== Cytochrome b-c1 complex subunit 2, mitochondrial (G1SKN0) in Oryctolagus cuniculus ==

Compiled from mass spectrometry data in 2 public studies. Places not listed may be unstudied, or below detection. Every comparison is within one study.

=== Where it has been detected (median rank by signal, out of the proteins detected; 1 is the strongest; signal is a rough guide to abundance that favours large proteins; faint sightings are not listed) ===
- heart left ventricle; #130 of 4300 (1 study)
- liver; #160 of 1100 (1 study)
- liver (Oryctolagus cuniculus with Rabbit haemorrhagic disease virus); #180 of 1200 (1 study)